**UBE2R2, Ubiquitin-conjugating enzyme E2 R2 in Homo sapiens (entries 1 to 231 of 462)**

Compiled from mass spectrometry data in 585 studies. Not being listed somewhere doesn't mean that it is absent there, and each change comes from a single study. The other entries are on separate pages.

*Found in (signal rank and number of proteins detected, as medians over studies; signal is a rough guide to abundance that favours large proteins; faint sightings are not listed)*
• iPSC-derived dopaminergic neurons: #1500 of 8800 (1 study)
• A375R cells: #1300 of 5600 (1 study)
• anterior lens capsule: #1300 of 5500 (1 study)
• prostate cancer cells: #1800 of 9600 (1 study)
• HEK293A cells: #1300 of 4400 (1 study)
• MFM223 and MDA-MB-231 cells: #1700 of 6900 (1 study)
• differentiated neural progenitor cells: #1700 of 5900 (1 study)
• aortic smooth muscle cells: #1600 of 5300 (1 study)
• soleus muscle: #1400 of 3600 (1 study)
• brain organoids (Homo sapiens with Oropouche virus): #1700 of 5200 (1 study)
• neural progenitor cells: #2000 of 7500 (2 studies, 1400 to 2600)
• Jurkat cells: #1900 of 6500 (15 studies, middle half 1600 to 3200)
• IMR-90 cells: #2100 of 7500 (1 study)
• exocrine pancreas: #1900 of 5800 (2 studies, 1700 to 2000)
• iPSC-derived endothelial cells: #2000 of 6700 (1 study)
• A2780 cells: #2100 of 7300 (3 studies, 1700 to 2500)
• cardiac endothelial cells: #2300 of 8400 (1 study)
• lung endothelial cells: #2300 of 8500 (1 study)
• lymphoma cell lines: #2400 of 9100 (1 study)
• BLM cells: #2200 of 7700 (1 study)
• neural stem cells: #2400 of 8400 (2 studies, 1800 to 2900)
• OVCAR-8 cells: #2000 of 6000 (1 study)
• iPSC-derived midbrain dopaminergic neurons: #2100 of 6800 (2 studies, 1400 to 2900)
• brain endothelial cells: #2400 of 8500 (1 study)
• WM239A cells: #2200 of 7200 (1 study)
• granulosa cells: #2000 of 5700 (1 study)
• induced pluripotent stem cells: #2300 of 7800 (11 studies, middle half 1900 to 2800)
• kidney endothelial cells: #2400 of 8500 (1 study)
• medulloblastoma tumor: #2400 of 8300 (1 study)
• leukemic stem/progenitor cells: #2400 of 7800 (1 study)
• HGEK-16 gingival keratinocytes (Homo sapiens with Aggregatibacter aphrophilus with Aggregatibacter actinomycetemcomitans): #1600 of 3300 (1 study)
• U2OS cells: #2200 of 6500 (12 studies, middle half 1900 to 2800)
• iPSC-derived midbrain progenitor cells: #2200 of 6700 (1 study)
• OPM-2 cells: #2500 of 8100 (1 study)
• HUVEC: #2400 of 7500 (4 studies, 1600 to 2700)
• mature monocyte-derived dendritic cells: #1700 of 3800 (1 study)
• LPS141 cells: #2300 of 6600 (1 study)
• jejunal enteroids: #2300 of 6700 (1 study)
• HCT-15 cells: #2100 of 5900 (2 studies, 1300 to 2900)
• medulloblastoma: #2400 of 7700 (2 studies, 2400 to 2500)
• H1299 cells: #2100 of 5900 (2 studies, 1900 to 2400)
• mature monocyte-derived dendritic cells (Homo sapiens with human herpesvirus 2): #1700 of 3800 (1 study)
• liver endothelial cells: #2600 of 8400 (1 study)
• SUM159PT cells: #2200 of 6400 (3 studies, 1600 to 3500)
• mature monocyte-derived dendritic cells (Homo sapiens with human herpesvirus 1): #1700 of 3800 (1 study)
• SKOV3-IP1 cells: #2200 of 6300 (1 study)
• cancer cell lines: #2400 of 7300 (1 study)
• glioma stem cells: #2400 of 7000 (3 studies, 2200 to 4500)
• blood outgrowth endothelial cells: #2600 of 8300 (1 study)
• jejunal mucosa: #2300 of 6400 (1 study)
• T cells: #2000 of 5100 (3 studies, 1800 to 2800)
• mobilized peripheral blood CD34+ cells: #2600 of 8300 (1 study)
• coronary artery endothelial cells: #2000 of 4800 (2 studies, 1600 to 2400)
• umbilical vein endothelial cells: #2200 of 5900 (3 studies, 1600 to 2700)
• CHME3 cells: #1800 of 3800 (1 study)
• DU145 cells: #2300 of 6200 (2 studies, 1900 to 2700)
• stem cell-derived islets: #2000 of 4700 (1 study)
• colon cancer cells: #2300 of 6100 (1 study)
• MAST109 cells: #2700 of 8700 (1 study)
• cholangiocytes: #2500 of 7500 (1 study)
• HMEC-1 cells: #1700 of 3300 (1 study)
• endothelial colony forming cells: #2700 of 8300 (1 study)
• jejunal enterocytes: #2300 of 6200 (1 study)
• iPSC-derived cardiomyocytes: #2400 of 6500 (3 studies, 2000 to 4500)
• HAP1 cells: #2600 of 7100 (8 studies, middle half 2200 to 2800)
• SaOS-2 cells: #2200 of 5400 (2 studies, 1500 to 2900)
• aortic endothelial cells: #2400 of 6100 (2 studies, 2200 to 2500)
• SK-N-BE(2) cells (Homo sapiens with Human alphaherpesvirus 3): #2300 of 5600 (1 study)
• brain microvascular endothelial cells: #2100 of 4900 (5 studies, 1300 to 2900)
• SK-MEL-147 cells: #2700 of 8000 (1 study)
• fibroblasts: #2500 of 6800 (3 studies, 1300 to 4200)
• HEK293T cells: #2600 of 7000 (21 studies, middle half 2500 to 3800)
• HGEK-16 gingival keratinocytes (Homo sapiens with Aggregatibacter aphrophilus): #1800 of 3300 (1 study)
• HGEK-16 gingival keratinocytes: #1700 of 3100 (1 study)
• stratum corneum: #1900 of 3500 (1 study)
• LS1034 cells: #2800 of 7900 (1 study)
• germinal vesicle oocytes: #2400 of 6000 (1 study)
• A431 cells: #2800 of 7900 (3 studies, 1700 to 5100)
• T47D cells: #2200 of 4800 (5 studies, 1500 to 2700)
• HGEK-16 gingival keratinocytes (Homo sapiens with Aggregatibacter actinomycetemcomitans): #1800 of 3300 (1 study)
• A549 cells: #2700 of 7300 (17 studies, middle half 2400 to 3000)
• SNU-387 cells: #2500 of 6300 (2 studies, 2200 to 2800)
• MEL202 R625G-DEG cells: #2800 of 7900 (1 study)
• synovial fibroblasts: #2000 of 4100 (2 studies, 1200 to 2800)
• NCI-H1975 cells: #2900 of 7900 (1 study)
• 22Rv1 cells: #2400 of 5600 (6 studies, 760 to 2900)
• HEK293T cells (Homo sapiens with Severe acute respiratory syndrome coronavirus 2): #2300 of 5200 (1 study)
• pancreatic cancer cells: #2700 of 7000 (2 studies, 2000 to 3400)
• AC16 cells: #2600 of 6500 (2 studies, 2400 to 2800)
• DLD-1 cells: #2800 of 7800 (4 studies, 2400 to 4100)
• iPSC-derived neurons: #2700 of 6800 (4 studies, 2200 to 3200)
• LNCaP cells: #2600 of 6400 (4 studies, 2200 to 4300)
• kidney tubules: #2300 of 5000 (1 study)
• NCH82 cells: #1700 of 2600 (1 study)
• iPSC-derived astrocytes: #2700 of 6900 (2 studies, 2700 to 2800)
• MCF-7 cells: #2700 of 6600 (16 studies, middle half 2500 to 3400)
• T-ALL cells: #2900 of 7500 (1 study)
• HEK293 Flp-In cells: #3000 of 8400 (1 study)
• hESC-derived organoids: #2800 of 7200 (1 study)
• LNCaP AI cells: #2700 of 6700 (1 study)
• SK-OV-3 cells: #2300 of 4800 (3 studies, 2200 to 2500)
• BE(2)-C cells: #2900 of 7400 (1 study)
• DAOY cells: #2800 of 7000 (1 study)
• H441 cells: #3000 of 7700 (2 studies)
• interventricular septum: #2500 of 5400 (1 study)
• iPSC-derived cardiomyocyte differentiation culture: #2200 of 4400 (1 study)
• AML cells: #2600 of 5700 (2 studies, 2500 to 2600)
• BT-549 cells: #2600 of 5900 (4 studies, 940 to 4100)
• cardiac fibroblasts: #2100 of 3900 (1 study)
• A375 cells: #2700 of 6000 (12 studies, middle half 1900 to 3000)
• MCF10A cells: #2900 of 7300 (4 studies, 1300 to 4300)
• AMO-1 cells: #2500 of 5300 (1 study)
• coronary artery smooth muscle cells: #2100 of 3700 (2 studies, 2000 to 2200)
• THP-1 macrophages: #2500 of 5200 (4 studies, 2400 to 2900)
• Mast97 cells: #3200 of 8700 (1 study)
• skeletal muscle: #2200 of 4200 (5 studies, 570 to 3500)
• induced neurons: #2900 of 6700 (4 studies, 1900 to 3800)
• dermal fibroblasts: #2600 of 5700 (8 studies, middle half 2200 to 3300)
• kidney organoids: #2100 of 3500 (1 study)
• OVCAR-3 cells: #3200 of 8700 (2 studies, 1500 to 5000)
• frontal lobe: #1900 of 3000 (1 study)
• embryoid bodies: #3000 of 7200 (1 study)
• SK-MEL-2 cells: #2800 of 6600 (1 study)
• skin fibroblasts: #2500 of 5100 (4 studies, 2400 to 5800)
• heart: #2000 of 3100 (2 studies, 1300 to 2700)
• sensorimotor cortex: #2000 of 3200 (1 study)
• N/TERT keratinocytes: #2400 of 4700 (1 study)
• NT2-D1 cells: #2500 of 4800 (1 study)
• SW620 cells: #2900 of 6800 (3 studies, 2400 to 3200)
• middle temporal gyrus: #2000 of 3200 (1 study)
• PC-3 cells: #2900 of 6600 (6 studies, 1700 to 3400)
• articular chondrocytes: #3100 of 7200 (1 study)
• neutrophils: #2600 of 5000 (1 study)
• endometrium: #2300 of 4000 (1 study)
• Flp-In 293 cells: #3200 of 7700 (1 study)
• EBC-1 cells: #2600 of 5000 (2 studies, 1700 to 3400)
• Ramos cells: #2700 of 5500 (4 studies, 1700 to 3500)
• bone marrow mesenchymal stromal cells: #2800 of 5800 (1 study)
• pancreatic islets: #2800 of 5800 (2 studies, 2700 to 2900)
• HCC1937 cells: #2300 of 4100 (1 study)
• BT-474 cells: #2900 of 6100 (3 studies, 2000 to 3400)
• K562 cells: #3100 of 6900 (16 studies, middle half 2400 to 4000)
• SCC13 cells: #2400 of 4400 (1 study)
• Panc-1 cells: #3000 of 6600 (5 studies, 2300 to 4000)
• bone marrow mesenchymal stem cells: #2500 of 4400 (2 studies, 200 to 4700)
• SK-N-BE(2) cells: #3000 of 6600 (2 studies, 2800 to 3200)
• A549 cells (Homo sapiens with Influenza A virus): #3100 of 7100 (4 studies, 2800 to 4600)
• kidney tubular epithelial cells: #3600 of 9200 (1 study)
• choroid plexus organoids: #3000 of 6300 (1 study)
• A549-ACE2 cells (Homo sapiens with Severe acute respiratory syndrome-related coronavirus): #2600 of 4800 (1 study)
• A549 cells (Homo sapiens with Severe acute respiratory syndrome coronavirus 2): #2800 of 5500 (2 studies, 2200 to 3300)
• HMC3 cells: #3400 of 8200 (1 study)
• fibroblasts (Homo sapiens with Human betaherpesvirus 5): #3100 of 6900 (1 study)
• left ventricle: #2800 of 5600 (4 studies, 1700 to 3700)
• diffuse intrinsic pontine glioma cells: #2300 of 3800 (1 study)
• heart left ventricle: #3100 of 6800 (2 studies)
• HT-29 cells: #3400 of 8300 (4 studies, 2100 to 4100)
• AsPC-1 cells: #2800 of 5300 (2 studies, 2400 to 3100)
• metastatic pancreatic ductal adenocarcinoma tumor: #3200 of 7000 (1 study)
• glioblastoma cells: #3200 of 7200 (3 studies, 2700 to 3400)
• NIH:OVCAR-3 cells: #2700 of 4900 (1 study)
• MDA-MB-231 cells: #2900 of 5900 (16 studies, middle half 2000 to 3400)
• A549 cells (Homo sapiens with Influenza B virus): #2800 of 5300 (1 study)
• monocyte-derived mature dendritic cells (Homo sapiens with Human alphaherpesvirus 2): #2400 of 3900 (1 study)
• stem cell-derived cerebral organoids: #2900 of 5600 (1 study)
• JHOC-5 cells: #3200 of 6900 (2 studies, 3000 to 3400)
• IMR-32 cells: #2200 of 3200 (1 study)
• HBEC3-KT cells: #2600 of 4600 (1 study)
• astrocytes: #2700 of 4800 (2 studies, 1700 to 3700)
• iPSC-derived podocytes: #2200 of 3400 (1 study)
• A-498 cells: #3300 of 7400 (1 study)
• PSN1 cells: #3700 of 8900 (1 study)
• THP-1 cells: #3000 of 6100 (6 studies, 2100 to 4100)
• Caco-2 cells: #3200 of 6800 (3 studies, 3100 to 4600)
• LP-1 cells: #3500 of 8100 (1 study)
• prostate cancer organoids: #3300 of 7100 (1 study)
• OKF6/TERT1 cells: #2500 of 4100 (1 study)
• monocyte-derived mature dendritic cells (Homo sapiens with Human alphaherpesvirus 1): #2400 of 3900 (1 study)
• LGG275 astrocytoma cells: #2800 of 5300 (1 study)
• ChiPS4 cells: #2400 of 3900 (1 study)
• HEL cells: #2900 of 5500 (1 study)
• sperm: #2800 of 5000 (3 studies, 2100 to 3200)
• KCNR cells: #3600 of 8700 (1 study)
• MOLT-4 cells: #3100 of 6100 (1 study)
• Merkel cell carcinoma xenograft tumor (Homo sapiens with Mus musculus): #4000 of 11000 (1 study)
• BJ-5ta cells: #3100 of 6400 (1 study)
• blood neutrophils: #2600 of 4300 (4 studies, 2300 to 3000)
• melanoma: #3400 of 7400 (2 studies, 2300 to 4500)
• RPE1 cells: #2800 of 5100 (2 studies, 2600 to 3000)
• hepatic progenitor cells: #2300 of 3400 (1 study)
• keratinocytes: #2500 of 4100 (4 studies, 2500 to 2700)
• MDA-MB-415 cells: #2500 of 4000 (1 study)
• myoblasts (Homo sapiens with Zika virus): #2300 of 3300 (1 study)
• T24 cells: #3500 of 7700 (2 studies)
• SH-SY5Y cells: #3500 of 7500 (11 studies, middle half 3100 to 3800)
• cerebral organoids: #3300 of 6800 (5 studies, 2000 to 3700)
• substantia nigra: #2800 of 5000 (2 studies, 2400 to 3300)
• AGS cells: #3200 of 6400 (2 studies, 2900 to 3600)
• pluripotent stem cells: #3000 of 5600 (1 study)
• pancreatic duct-like organoids: #2800 of 5000 (2 studies, 2200 to 3500)
• 293T cells (Homo sapiens with Severe acute respiratory syndrome coronavirus 2): #3500 of 7600 (1 study)
• SW480 cells: #3600 of 7900 (5 studies, 3300 to 4100)
• 293T cells: #3500 of 7600 (1 study)
• NCI-H1568 cells: #3400 of 7200 (1 study)
• NB1 cells: #3700 of 8300 (2 studies, 3200 to 4200)
• myoblasts: #2300 of 3400 (1 study)
• NCI-H660 cells: #3900 of 9500 (1 study)
• U-87 MG cells: #3600 of 7900 (2 studies, 3600 to 3700)
• renal proximal tubular epithelial cells: #3300 of 6400 (1 study)
• iPSC-derived astrocytes (Homo sapiens with JC polyomavirus): #3500 of 7600 (1 study)
• HCT116 cells: #3300 of 6500 (16 studies, middle half 2700 to 3700)
• ES-2 cells: #2800 of 4800 (1 study)
• MKL-1 cells (Homo sapiens with Merkel cell polyomavirus): #2600 of 3900 (1 study)
• T-REx-293 cells: #3900 of 8900 (1 study)
• liver sinusoidal endothelial cells: #3400 of 6800 (1 study)
• esophagus: #2800 of 4700 (2 studies, 2300 to 3300)
• MV4-11 cells: #3500 of 7400 (3 studies, 490 to 4100)
• KM12SM cells: #3300 of 6700 (1 study)
• OCI-Ly1 cells: #3600 of 7900 (1 study)
• pancreas: #3200 of 6200 (3 studies, 2800 to 3900)
• SK-MEL-28 cells: #4300 of 11000 (1 study)
• 1321N1 cells: #4300 of 11000 (1 study)
• renal proximal tubular epithelial cells (Homo sapiens with BK polyomavirus): #3300 of 6400 (1 study)
• LS180 cells: #4300 of 11000 (1 study)
• monocyte-derived mature dendritic cells: #2600 of 3900 (1 study)
• RKO cells: #3500 of 7100 (4 studies, 3200 to 4600)
• HEK293 cells: #3500 of 7100 (27 studies, middle half 2700 to 3900)
• skin organoid epidermis: #3500 of 7100 (1 study)
• hTERT RPE-1 cells: #3500 of 7100 (3 studies, 2100 to 3600)
• HaCaT cells: #3800 of 8400 (3 studies, 2500 to 4200)
• Huh7 xenograft tumor (Homo sapiens with Mus musculus): #2800 of 4400 (1 study)